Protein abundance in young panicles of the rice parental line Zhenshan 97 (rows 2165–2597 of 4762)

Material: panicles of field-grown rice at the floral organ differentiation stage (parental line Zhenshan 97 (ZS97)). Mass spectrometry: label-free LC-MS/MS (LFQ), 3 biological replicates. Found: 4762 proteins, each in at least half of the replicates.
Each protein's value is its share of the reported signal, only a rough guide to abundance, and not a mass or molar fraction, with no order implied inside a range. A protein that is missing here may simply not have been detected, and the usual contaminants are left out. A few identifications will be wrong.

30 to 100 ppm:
Id	Protein
OsMH_01T0000100.1	monocopper oxidase-like protein SKU5 isoform X1
OsMH_01T0007000.4	prolyl endopeptidase
OsMH_01T0008800.1	acetyl-CoA acetyltransferase, cytosolic 1
OsMH_01T0036900.1	L-Ala-D/L-amino acid epimerase
OsMH_01T0037800.1	protein ASPARTIC PROTEASE IN GUARD CELL 1
OsMH_01T0039200.1	EKC/KEOPS complex subunit TPRKB
OsMH_01T0044100.1	factor of DNA methylation 1
OsMH_01T0045500.1	
OsMH_01T0072700.1	syntaxin-32
OsMH_01T0079700.1	serine/threonine-protein kinase tricorner isoform X1
OsMH_01T0087900.2	probable RNA-dependent RNA polymerase 4 isoform X1
OsMH_01T0094000.2	protein IWS1 homolog A
OsMH_01T0106700.1	inactive TPR repeat-containing thioredoxin TTL3
OsMH_01T0114100.1	probable membrane-associated kinase regulator 2
OsMH_01T0122500.1	heme-binding protein 2
OsMH_01T0123000.1	transcription factor bHLH13
OsMH_01T0126600.1	DDB1- and CUL4-associated factor 13
OsMH_01T0141300.1	bifunctional epoxide hydrolase 2
OsMH_01T0152700.1	translin-associated protein X
OsMH_01T0157600.1	glutamate--tRNA ligase, cytoplasmic
OsMH_01T0157700.3	ATP-dependent Clp protease proteolytic subunit-related protein 4, chloroplastic
OsMH_01T0163400.1	histidine biosynthesis bifunctional protein hisIE, chloroplastic isoform X1
OsMH_01T0198000.1	UDP-glucuronic acid decarboxylase 4
OsMH_01T0201000.1	aarF domain-containing protein kinase 4
OsMH_01T0205100.1	protein transport protein SEC23
OsMH_01T0211200.2	craniofacial development protein 1
OsMH_01T0258800.1	cullin-1
OsMH_01T0263800.3	guanine nucleotide-binding protein-like NSN1
OsMH_01T0374200.4	DENN domain and WD repeat-containing protein SCD1
OsMH_01T0382400.1	probable V-type proton ATPase subunit d
OsMH_01T0386800.1	aldehyde dehydrogenase family 2 member C4
OsMH_01T0413900.2	CTP synthase isoform X1
OsMH_01T0415400.4	polypyrimidine tract-binding protein homolog 1 isoform X2
OsMH_01T0416800.2	protein SEH1
OsMH_01T0421400.1	kinesin-13A
OsMH_01T0422300.1	beta-adaptin-like protein A
OsMH_01T0422400.1	mitochondrial import receptor subunit TOM7-1
OsMH_01T0454100.5	putative pterin-4-alpha-carbinolamine dehydratase
OsMH_01T0457400.1	protein VACUOLELESS1
OsMH_01T0470600.1	katanin p60 ATPase-containing subunit A1
OsMH_01T0474100.1	IST1 homolog
OsMH_01T0474300.1	caffeoylshikimate esterase
OsMH_01T0489200.1	vesicle transport v-SNARE 13
OsMH_01T0499800.1	systemin receptor SR160
OsMH_01T0514200.2	polynucleotide 3-phosphatase ZDP
OsMH_01T0518400.1	probable 3-hydroxyisobutyrate dehydrogenase-like 1, mitochondrial
OsMH_01T0531400.1	interactor of constitutive active ROPs 4-like
OsMH_01T0541900.1	receptor-like protein kinase FERONIA
OsMH_01T0576800.1	vacuolar protein sorting-associated protein 36
OsMH_01T0589600.1	PRA1 family protein B2-like
OsMH_01T0595700.1	zinc finger CCCH domain-containing protein 11
OsMH_01T0605200.1	probable methyltransferase PMT11
OsMH_01T0615100.1	transcription initiation factor TFIID subunit 12
OsMH_01T0618200.1	translation initiation factor IF-2 isoform X1
OsMH_01T0628800.1	serine hydroxymethyltransferase 7
OsMH_01T0630500.1	RNA-binding protein 24-B isoform X1
OsMH_01T0645200.1	15 kDa selenoprotein
OsMH_01T0645600.2	probable membrane-associated 30 kDa protein, chloroplastic
OsMH_01T0655500.2	GPI transamidase component PIG-S
OsMH_01T0671200.1	omega-hydroxypalmitate O-feruloyl transferase isoform X1
OsMH_01T0681900.1	vesicle-associated protein 1-2
OsMH_01T0692700.1	probable NADPH:quinone oxidoreductase 1
OsMH_01T0706000.1	mitochondrial-processing peptidase subunit alpha
OsMH_01T0717300.3	probable sucrose-phosphatase 1
OsMH_02T0014900.1	DNA-directed RNA polymerase II subunit 4
OsMH_02T0025300.1	ribose-phosphate pyrophosphokinase 1, chloroplastic
OsMH_02T0033500.2	WD repeat-containing protein 11
OsMH_02T0063200.1	ribonuclease H2 subunit C
OsMH_02T0064100.1	phosphatase IMPL1, chloroplastic
OsMH_02T0070000.1	V-type proton ATPase catalytic subunit A
OsMH_02T0072800.2	calmodulin-binding protein 60 C isoform X2
OsMH_02T0076100.4	chorismate mutase 2
OsMH_02T0077400.1	two-component response regulator ORR24
OsMH_02T0081800.1	kynurenine formamidase
OsMH_02T0091200.1	ultraviolet-B receptor UVR8
OsMH_02T0110400.1	protein CLP1 homolog
OsMH_02T0116000.1	xaa-Pro dipeptidase
OsMH_02T0142800.1	spermine synthase
OsMH_02T0158000.3	probable inactive nicotinamidase At3g16190
OsMH_02T0202000.4	glutathionyl-hydroquinone reductase YqjG isoform X2
OsMH_02T0236800.3	synaptotagmin-2
OsMH_02T0266700.1	cysteine proteinase 1
OsMH_02T0275300.1	splicing factor 3B subunit 1
OsMH_02T0312100.4	protein PAT1 homolog 1
OsMH_02T0319700.1	adenylyltransferase and sulfurtransferase MOCS3-1
OsMH_02T0326700.2	beta-fructofuranosidase, insoluble isoenzyme 1
OsMH_02T0344200.1	MICAL-like protein 1
OsMH_02T0348200.1	tRNA (guanine(10)-N2)-methyltransferase homolog
OsMH_02T0352700.1	PHD finger protein ALFIN-LIKE 7
OsMH_02T0353000.2	CLP protease regulatory subunit CLPX1, mitochondrial isoform X1
OsMH_02T0379700.1	actin cytoskeleton-regulatory complex protein PAN1
OsMH_02T0390200.1	tRNA (guanine(37)-N1)-methyltransferase
OsMH_02T0401200.1	39S ribosomal protein L41-A, mitochondrial
OsMH_02T0416200.3	protein PEROXIN-4
OsMH_02T0431800.1	transcription initiation factor TFIID subunit 4b
OsMH_02T0443800.1	GDSL esterase/lipase At5g55050
OsMH_02T0446400.4	
OsMH_02T0456100.1	protein TRANSPARENT TESTA GLABRA 1
OsMH_02T0473500.1	V-type proton ATPase subunit G1-like isoform X2
OsMH_02T0478500.1	ATPase family AAA domain-containing protein 3C isoform X1
OsMH_02T0480100.1	universal stress protein A-like protein
OsMH_02T0480400.1	RING-box protein 1
OsMH_02T0481600.2	protein CROWDED NUCLEI 1
OsMH_02T0497700.1	protein FAM32A-like
OsMH_02T0502800.1	ADP-ribosylation factor-like protein 8A
OsMH_02T0504500.1	histone-lysine N-methyltransferase setd3
OsMH_02T0509300.7	dynamin-2A
OsMH_02T0509300.9	dynamin-2A
OsMH_02T0511400.1	nuclear-pore anchor isoform X1
OsMH_02T0514100.1	expansin-A5
OsMH_02T0514400.1	soluble starch synthase 2-2, chloroplastic/amyloplastic
OsMH_02T0519400.1	probable beta-D-xylosidase 7
OsMH_02T0531400.2	THO complex subunit 5A
OsMH_02T0556100.1	nudix hydrolase 3
OsMH_02T0565200.2	ribonucleoside-diphosphate reductase large subunit
OsMH_02T0574100.1	haloacid dehalogenase-like hydrolase domain-containing protein At2g33255
OsMH_02T0584600.1	transcription factor TCP7
OsMH_02T0586200.1	inactive leucine-rich repeat receptor-like serine/threonine-protein kinase At1g60630
OsMH_02T0588400.1	protein ELC-like
OsMH_03T0007900.1	40S ribosomal protein S17-3
OsMH_03T0056600.3	carbon catabolite repressor protein 4 homolog 1
OsMH_03T0084700.1	protein indeterminate-domain 1
OsMH_03T0088300.2	surfeit locus protein 1
OsMH_03T0089200.1	elongator complex protein 5
OsMH_03T0095600.1	mannose-1-phosphate guanyltransferase alpha
OsMH_03T0100500.1	probable inactive purple acid phosphatase 1
OsMH_03T0100600.1	replication protein A 70 kDa DNA-binding subunit B
OsMH_03T0109200.3	nuclear pore complex protein NUP133
OsMH_03T0113400.1	maf-like protein DDB_G0281937
OsMH_03T0125900.1	exoglucanase/xylanase-like isoform X2
OsMH_03T0138000.9	protein MOS2
OsMH_03T0144600.3	J domain-containing protein spf31
OsMH_03T0159100.2	putative clathrin assembly protein At2g25430
OsMH_03T0162900.1	arginine biosynthesis bifunctional protein ArgJ, chloroplastic
OsMH_03T0170900.1	protein YIPF5 homolog
OsMH_03T0173200.1	dnaJ protein ERDJ3A
OsMH_03T0173400.1	transcription factor bHLH140
OsMH_03T0179200.2	probable xyloglucan 6-xylosyltransferase 1
OsMH_03T0191500.1	SNF1-related protein kinase regulatory subunit beta-1
OsMH_03T0200200.2	guanine nucleotide exchange factor SPIKE 1
OsMH_03T0201300.2	endoglucanase 9
OsMH_03T0205700.1	vacuolar-sorting receptor 1
OsMH_03T0209600.1	WEB family protein At2g38370
OsMH_03T0212500.3	serine/arginine-rich-splicing factor SR34
OsMH_03T0216100.1	probable serine/threonine-protein kinase At1g54610
OsMH_03T0216300.1	probable nucleolar protein 5-2
OsMH_03T0239400.2	peptidyl-prolyl cis-trans isomerase PASTICCINO1
OsMH_03T0240800.3	pyrrolidone-carboxylate peptidase
OsMH_03T0242700.2	pyruvate dehydrogenase (acetyl-transferring) kinase, mitochondrial
OsMH_03T0288700.2	vacuolar protein sorting-associated protein 52 A
OsMH_03T0293100.1	mediator of RNA polymerase II transcription subunit 8 isoform X1
OsMH_03T0296200.1	probable ubiquitin conjugation factor E4
OsMH_03T0297200.1	cysteine proteinase inhibitor 8
OsMH_03T0372000.2	
OsMH_03T0377200.1	inositol monophosphatase 3
OsMH_03T0424200.1	U3 snoRNP-associated protein-like YAOH
OsMH_03T0443100.1	rhomboid-like protein 15
OsMH_03T0495100.1	outer envelope protein 64, chloroplastic
OsMH_03T0496100.1	zinc finger protein VAR3, chloroplastic
OsMH_03T0506500.1	vacuolar protein sorting-associated protein 62-like
OsMH_03T0509600.1	lariat debranching enzyme
OsMH_03T0536800.1	cytochrome b5 isoform A
OsMH_03T0541200.1	TIP41-like protein
OsMH_03T0550700.3	leucine-rich repeat receptor-like serine/threonine-protein kinase BAM1
OsMH_03T0557000.1	reticulon-like protein B8
OsMH_03T0560500.1	cell differentiation protein RCD1 homolog
OsMH_03T0562100.1	cullin-4
OsMH_03T0570500.1	stem-specific protein TSJT1
OsMH_03T0576100.1	defective chorion-1 protein, FC106 isoform
OsMH_03T0582200.1	probable protein phosphatase 2C 55
OsMH_03T0591600.1	cellular nucleic acid-binding protein isoform X1
OsMH_03T0602000.2	probable polygalacturonase isoform X1
OsMH_03T0620000.2	PAX3- and PAX7-binding protein 1
OsMH_03T0620800.1	heat stress transcription factor A-1
OsMH_04T0001800.1	protein MRG1 isoform X8
OsMH_04T0003000.3	phosphoglycerate mutase-like protein 1 isoform X1
OsMH_04T0009400.2	LOW QUALITY PROTEIN: ATP sulfurylase 2
OsMH_04T0141100.2	putative methyltransferase C9orf114
OsMH_04T0216000.1	aminoacyl tRNA synthase complex-interacting multifunctional protein 1
OsMH_04T0280900.3	3-oxoacyl-[acyl-carrier-protein] reductase 4
OsMH_04T0290200.1	SNF1-related protein kinase regulatory subunit gamma-1
OsMH_04T0297200.1	neurofilament medium polypeptide
OsMH_04T0349100.1	somatic embryogenesis receptor kinase 1
OsMH_04T0364200.2	copper methylamine oxidase
OsMH_04T0368600.1	peptide methionine sulfoxide reductase A2-1
OsMH_04T0371000.1	elongator complex protein 3
OsMH_04T0386200.1	trafficking protein particle complex II-specific subunit 120 homolog
OsMH_04T0387600.2	trafficking protein particle complex subunit 2
OsMH_04T0396900.1	probable low-specificity L-threonine aldolase 1
OsMH_04T0412200.1	remorin
OsMH_04T0414100.1	beta-fructofuranosidase 1
OsMH_04T0442200.1	probable methyltransferase PMT13
OsMH_04T0471400.1	cell division cycle 20.2, cofactor of APC complex isoform X2
OsMH_04T0476900.1	mannosyl-oligosaccharide 1,2-alpha-mannosidase MNS1
OsMH_04T0509400.4	LOW QUALITY PROTEIN: glutamyl-tRNA(Gln) amidotransferase subunit A, chloroplastic/mitochondrial-like[Oryza sativa Japonica Group]
OsMH_04T0534800.5	auxin response factor 12 isoform X1
OsMH_04T0539100.1	transcription factor DIVARICATA
OsMH_04T0544300.1	choline transporter-like protein 2 isoform X1
OsMH_04T0547800.1	ribosome biogenesis regulatory protein homolog
OsMH_04T0548200.1	exocyst complex component EXO70A1
OsMH_04T0553500.1	tubulin-folding cofactor B
OsMH_04T0554200.1	farnesylcysteine lyase isoform X1
OsMH_04T0555800.1	histone-lysine N-methyltransferase SUVR4-like isoform X1
OsMH_05T0002300.1	translocon-associated protein subunit beta isoform X1
OsMH_05T0007000.1	xylem cysteine proteinase 2
OsMH_05T0015200.2	E3 UFM1-protein ligase 1 homolog isoform X1
OsMH_05T0020500.1	protein IQ-DOMAIN 1
OsMH_05T0026700.1	RNA polymerase II-associated protein 3
OsMH_05T0030500.2	peroxidase 2
OsMH_05T0036400.1	mitogen-activated protein kinase 14
OsMH_05T0043800.1	REF/SRPP-like protein Os05g0151300/LOC_Os05g05940
OsMH_05T0046800.1	mediator of RNA polymerase II transcription subunit 28
OsMH_05T0115700.1	glycine-rich RNA-binding protein GRP2A
OsMH_05T0115800.1	glycine-rich RNA-binding protein-like
OsMH_05T0199800.1	protein phosphatase inhibitor 2
OsMH_05T0251900.3	chlorophyll synthase, chloroplastic
OsMH_05T0264400.1	glyoxysomal fatty acid beta-oxidation multifunctional protein MFP-a
OsMH_05T0265500.1	mitochondrial zinc maintenance protein 1, mitochondrial
OsMH_05T0278000.1	ribosomal RNA-processing protein 14-C
OsMH_05T0278900.1	protein BONZAI 3 isoform X1
OsMH_05T0286400.1	mitochondrial fission 1 protein A
OsMH_05T0307500.1	pyruvate, phosphate dikinase 1, chloroplastic isoform X1
OsMH_05T0381300.1	cysteine proteinase inhibitor 2
OsMH_05T0399800.2	mitochondrial import inner membrane translocase subunit TIM50
OsMH_05T0401900.1	28 kDa heat- and acid-stable phosphoprotein isoform X1
OsMH_05T0402400.1	ras-related protein RIC2-like
OsMH_05T0423600.2	probable cytokinin riboside 5-monophosphate phosphoribohydrolase LOGL7 isoform X1
OsMH_05T0426000.4	chaperone protein dnaJ 10
OsMH_05T0438400.1	ninja-family protein Os05g0558800
OsMH_05T0440300.1	trihelix transcription factor ASIL2
OsMH_05T0443200.1	ras-related protein RABA1f
OsMH_05T0453700.1	probable 2-oxoglutarate-dependent dioxygenase AOP1
OsMH_05T0456600.2	auxilin-related protein 1
OsMH_05T0467300.2	hypersensitive-induced response protein 1 isoform X1
OsMH_05T0468100.1	eukaryotic translation initiation factor 5B
OsMH_05T0468800.1	casein kinase I isoform delta-like isoform X1
OsMH_05T0473800.1	replication protein A 70 kDa DNA-binding subunit C
OsMH_06T0003000.3	probable methyltransferase PMT17
OsMH_06T0012400.1	uncharacterized membrane protein At1g75140
OsMH_06T0013300.6	growth-regulating factor 5 isoform X4
OsMH_06T0023500.4	LIMR family protein Os06g0128200
OsMH_06T0025700.1	histone H1
OsMH_06T0028400.1	40S ribosomal protein S20
OsMH_06T0029000.1	putative transferase At4g12130, mitochondrial
OsMH_06T0035900.1	putative cytochrome c oxidase subunit 5b-like
OsMH_06T0036900.5	coatomer subunit beta-1 isoform X1
OsMH_06T0042000.1	
OsMH_06T0045000.3	ubiquinone biosynthesis O-methyltransferase, mitochondrial
OsMH_06T0052300.1	soluble starch synthase 1, chloroplastic/amyloplastic
OsMH_06T0057500.1	caffeoyl-CoA O-methyltransferase 1
OsMH_06T0058700.4	AP-1 complex subunit gamma-2
OsMH_06T0072200.2	protein RTF2 homolog
OsMH_06T0093000.1	putative transcription elongation factor SPT5 homolog 1
OsMH_06T0093900.2	formin-like protein 5
OsMH_06T0094300.1	transmembrane emp24 domain-containing protein p24delta3
OsMH_06T0100400.3	peptidyl-prolyl cis-trans isomerase CYP40
OsMH_06T0100900.2	kinesin-like protein KCA2
OsMH_06T0110000.1	HVA22-like protein a
OsMH_06T0115900.6	DCN1-like protein 2
OsMH_06T0116800.1	transcription factor MYC2-like
OsMH_06T0119100.3	tRNA (guanine-N(7)-)-methyltransferase isoform X2
OsMH_06T0127100.1	pyruvate dehydrogenase E1 component subunit alpha-2, mitochondrial
OsMH_06T0132900.1	cysteine-rich repeat secretory protein 12
OsMH_06T0139600.1	3-ketoacyl-CoA synthase 6
OsMH_06T0140400.1	NADH-ubiquinone oxidoreductase chain 3
OsMH_06T0192400.1	protein-tyrosine-phosphatase IBR5 isoform X1
OsMH_06T0236100.2	isoflavone reductase-like protein
OsMH_06T0311900.2	putative E3 ubiquitin-protein ligase UBR7
OsMH_06T0370900.2	protein RMD5 homolog A
OsMH_06T0408200.1	plant UBX domain-containing protein 4 isoform X1
OsMH_06T0415700.3	pyrophosphate-energized vacuolar membrane proton pump
OsMH_06T0420200.5	transcription initiation factor TFIID subunit 5
OsMH_06T0421300.2	transmembrane 9 superfamily member 9
OsMH_06T0422800.2	probable GDP-L-fucose synthase 1
OsMH_06T0428800.1	villin-4 isoform X1
OsMH_06T0434600.1	probable Xaa-Pro aminopeptidase P
OsMH_06T0463700.1	probable xyloglucan endotransglucosylase/hydrolase protein 25
OsMH_06T0466700.2	mitogen-activated protein kinase 4
OsMH_06T0487800.1	ATP-dependent zinc metalloprotease FTSH 1, chloroplastic
OsMH_06T0490600.1	callose synthase 3
OsMH_07T0018000.1	L-ascorbate oxidase homolog
OsMH_07T0027200.2	homeobox protein knotted-1-like 12
OsMH_07T0033100.1	
OsMH_07T0039100.2	DEAD-box ATP-dependent RNA helicase 53
OsMH_07T0044300.1	CSC1-like protein ERD4
OsMH_07T0056700.2	small RNA 2-O-methyltransferase
OsMH_07T0063700.1	ADP-glucose phosphorylase
OsMH_07T0070100.1	peptidyl-prolyl cis-trans isomerase CYP63 isoform X1
OsMH_07T0078100.1	protein WVD2-like 1, partial
OsMH_07T0087600.2	phosphoacetylglucosamine mutase
OsMH_07T0120200.1	KH domain-containing protein SPIN1-like
OsMH_07T0147600.1	IAA-amino acid hydrolase ILR1-like 7
OsMH_07T0150400.1	protein CIA1
OsMH_07T0217400.1	F-box-like/WD repeat-containing protein TBL1XR1 isoform X1
OsMH_07T0222700.1	mitochondrial import inner membrane translocase subunit TIM44-2
OsMH_07T0225400.1	granule-bound starch synthase 1b, chloroplastic/amyloplastic
OsMH_07T0246600.2	protein PHR1-LIKE 1
OsMH_07T0246900.3	RNA-binding KH domain-containing protein PEPPER-like isoform X1
OsMH_07T0253500.4	phosphomannomutase/phosphoglucomutase isoform X2
OsMH_07T0263700.3	luc7-like protein 3
OsMH_07T0318000.3	pre-mRNA-splicing factor ATP-dependent RNA helicase DEAH7
OsMH_07T0319300.2	probable 5-adenylylsulfate reductase 1, chloroplastic
OsMH_07T0378100.1	adenylyl-sulfate kinase 3
OsMH_07T0406600.1	mitochondrial import inner membrane translocase subunit TIM17-2
OsMH_07T0409900.1	protein bem46
OsMH_07T0410100.1	40S ribosomal protein S3-1
OsMH_07T0418600.2	probable calcium-binding protein CML13
OsMH_07T0421500.1	GEM-like protein 1, partial
OsMH_07T0426800.1	4-alpha-glucanotransferase DPE1, chloroplastic/amyloplastic
OsMH_07T0427400.1	developmentally-regulated G-protein 3
OsMH_07T0434500.2	novel plant SNARE 13
OsMH_07T0436900.2	thymidylate kinase
OsMH_07T0452500.1	UDP-N-acetylglucosamine--dolichyl-phosphate N-acetylglucosaminephosphotransferase
OsMH_07T0461200.1	universal stress protein YxiE
OsMH_07T0462600.1	60S ribosomal protein L18-3 isoform X2
OsMH_07T0468300.1	transcription factor RF2b-like
OsMH_07T0470300.2	probable apyrase 2
OsMH_07T0479600.1	probable AMP deaminase
OsMH_07T0483400.5	arogenate dehydratase/prephenate dehydratase 2, chloroplastic
OsMH_08T0029500.2	mediator of RNA polymerase II transcription subunit 21
OsMH_08T0029800.5	zinc finger CCCH domain-containing protein 55
OsMH_08T0034300.2	external alternative NAD(P)H-ubiquinone oxidoreductase B2, mitochondrial isoform X1
OsMH_08T0045300.1	tyrosine--tRNA ligase 1, cytoplasmic
OsMH_08T0049100.2	U3 small nucleolar ribonucleoprotein protein IMP4
OsMH_08T0049600.4	DNA-directed RNA polymerase II subunit 1
OsMH_08T0080200.1	phosphoribosylamine--glycine ligase isoform X1
OsMH_08T0094700.1	copper transport protein ATX1
OsMH_08T0138100.2	(DL)-glycerol-3-phosphatase 1
OsMH_08T0142300.2	ADP-ribosylation factor 3
OsMH_08T0166500.1	stromal cell-derived factor 2-like protein
OsMH_08T0223800.3	nuclear inhibitor of protein phosphatase 1
OsMH_08T0235200.2	probable RNA polymerase II transcription factor B subunit 1-1 isoform X2
OsMH_08T0240100.2	mitochondrial pyruvate carrier 4 isoform X2
OsMH_08T0253700.1	30S ribosomal protein S17
OsMH_08T0263000.2	putative methyltransferase NSUN6 isoform X1
OsMH_08T0318700.8	RNA-binding protein 25 isoform X3
OsMH_08T0335400.1	malate dehydrogenase, chloroplastic
OsMH_08T0353500.1	conserved oligomeric Golgi complex subunit 3
OsMH_08T0406600.2	plant intracellular Ras-group-related LRR protein 4
OsMH_08T0416600.2	cytochrome b561 and DOMON domain-containing protein At4g12980
OsMH_08T0419100.1	ankyrin repeat and SAM domain-containing protein 6
OsMH_08T0421300.1	FHA domain-containing protein FHA2 isoform X2
OsMH_08T0425800.1	mitochondrial import inner membrane translocase subunit TIM8
OsMH_08T0437100.1	protein SHI RELATED SEQUENCE 1
OsMH_08T0443200.1	protein indeterminate-domain 6, chloroplastic isoform X2
OsMH_08T0445000.1	NADH dehydrogenase [ubiquinone] iron-sulfur protein 5-B
OsMH_08T0445300.2	protein-L-isoaspartate O-methyltransferase 1 isoform X1
OsMH_08T0446100.1	fatty acyl-CoA reductase 1
OsMH_08T0451100.1	ABC transporter F family member 1
OsMH_09T0004300.2	pre-mRNA-splicing factor 38
OsMH_09T0004900.1	PRKR-interacting protein 1
OsMH_09T0054900.2	trafficking protein particle complex subunit 6B
OsMH_09T0084300.4	vacuolar protein sorting-associated protein 32 homolog 2
OsMH_09T0130500.1	THO complex subunit 3
OsMH_09T0130800.1	flowering time control protein FPA
OsMH_09T0146000.1	mediator of RNA polymerase II transcription subunit 25
OsMH_09T0174000.1	putative glucose-6-phosphate 1-epimerase
OsMH_09T0219600.1	probable endo-1,3(4)-beta-glucanase ARB_01444
OsMH_09T0252100.2	transcription factor UNE12 isoform X2
OsMH_09T0267000.2	AT-rich interactive domain-containing protein 4
OsMH_09T0297400.1	zinc-finger homeodomain protein 1
OsMH_09T0304600.1	heat shock protein 90-5, chloroplastic
OsMH_09T0320700.1	squamosa promoter-binding-like protein 17 isoform X2
OsMH_09T0321900.4	cinnamoyl-CoA reductase 2
OsMH_09T0336400.2	hsp70 nucleotide exchange factor FES1
OsMH_09T0340600.1	inositol-tetrakisphosphate 1-kinase 6
OsMH_09T0345300.1	RHOMBOID-like protein 2
OsMH_09T0348200.1	2-keto-3-deoxy-L-rhamnonate aldolase
OsMH_09T0348800.1	zinc finger CCCH domain-containing protein 19
OsMH_09T0349700.4	polygalacturonate 4-alpha-galacturonosyltransferase isoform X2
OsMH_09T0353100.1	transcription initiation factor IIB
OsMH_09T0382400.1	protein HIRA isoform X2
OsMH_09T0383000.1	DNA polymerase epsilon subunit 3
OsMH_10T0014300.1	barley B recombinant-like protein A
OsMH_10T0087900.4	HVA22-like protein i isoform X2
OsMH_10T0099700.1	phosphoglucomutase, chloroplastic
OsMH_10T0163200.8	mevalonate kinase
OsMH_10T0207000.1	IRK-interacting protein
OsMH_10T0248300.1	heat stress transcription factor A-2c
OsMH_10T0265800.1	protein GDAP2 homolog
OsMH_10T0290500.2	cyanate hydratase
OsMH_10T0294400.1	probable serine/threonine protein phosphatase 2A regulatory subunit Bdelta
OsMH_10T0294500.1	GDSL esterase/lipase At5g62930
OsMH_10T0295200.1	transportin-3
OsMH_10T0303900.1	tetratricopeptide repeat protein 1
OsMH_10T0304400.1	E3 ubiquitin-protein ligase RING1-like
OsMH_10T0314400.3	probable receptor-like protein kinase At2g42960
OsMH_10T0315100.1	trafficking protein particle complex subunit 13
OsMH_10T0325600.1	SH3 domain-containing protein 2
OsMH_10T0331000.1	plant UBX domain-containing protein 10
OsMH_10T0350000.1	probable serine/threonine-protein kinase At4g35230
OsMH_10T0358700.1	3-hydroxyisobutyryl-CoA hydrolase-like protein 2, mitochondrial
OsMH_10T0382100.3	ADP-ribosylation factor isoform X1
OsMH_11T0067200.2	dirigent protein 22
OsMH_11T0067300.1	protein-tyrosine-phosphatase PTP1
OsMH_11T0122600.1	heterogeneous nuclear ribonucleoprotein R-like
OsMH_11T0127100.1	acetolactate synthase small subunit 2, chloroplastic
OsMH_11T0139300.3	uridine kinase-like protein 3
OsMH_11T0151500.1	ATP-dependent (S)-NAD(P)H-hydrate dehydratase
OsMH_11T0263500.1	DNA replication licensing factor MCM2
OsMH_11T0280300.1	11-beta-hydroxysteroid dehydrogenase 1B
OsMH_11T0295900.2	RNA polymerase II C-terminal domain phosphatase-like 3
OsMH_11T0298300.1	momilactone A synthase-like
OsMH_11T0316600.1	dr1-associated corepressor
OsMH_11T0335600.3	replication factor C subunit 1
OsMH_11T0336500.5	ubiquitin carboxyl-terminal hydrolase 12 isoform X2
OsMH_11T0345100.2	ADP-ribosylation factor-like protein 5
OsMH_11T0363100.5	DNA-directed RNA polymerase I subunit rpa49
OsMH_12T0024000.1	non-structural maintenance of chromosomes element 1 homolog
OsMH_12T0032100.1	PP2A regulatory subunit TAP46
OsMH_12T0058000.1	nucleolar protein 6
OsMH_12T0060600.2	pentatricopeptide repeat-containing protein At1g80270, mitochondrial
OsMH_12T0065000.2	transmembrane 9 superfamily member 1
OsMH_12T0068200.1	DNA-directed RNA polymerases I, II, and III subunit RPABC5
OsMH_12T0076800.3	DNA-directed RNA polymerases I and III subunit RPAC2
OsMH_12T0079500.2	CCR4-NOT transcription complex subunit 11
OsMH_12T0093100.1	cytochrome b5
OsMH_12T0136900.1	WEB family protein At5g55860
OsMH_12T0145900.3	DNA-(apurinic or apyrimidinic site) lyase
OsMH_12T0151600.4	probable Ufm1-specific protease
OsMH_12T0153800.1	coilin
OsMH_12T0155400.1	SAGA-associated factor 29 isoform X1
OsMH_12T0212300.5	putative bifunctional dihydrofolate reductase-thymidylate synthase isoform X1
OsMH_12T0248700.2	cyclin-T1-4
OsMH_12T0270000.1	guanylate kinase 1
OsMH_12T0274300.2	auxin-binding protein 4
OsMH_12T0286200.1	acyl-CoA-binding domain-containing protein 4
OsMH_12T0306300.1	DNA replication licensing factor MCM7
OsMH_12T0316300.2	scarecrow-like protein 34
OsMH_12T0320700.6	heparanase-like protein 1
OsMH_12T0353300.1	p21-activated protein kinase-interacting protein 1-like isoform X1
OsMH_12T0359600.2	dihydrofolate synthetase
OsMH_12T0373100.2	carotenoid 9,10(9,10)-cleavage dioxygenase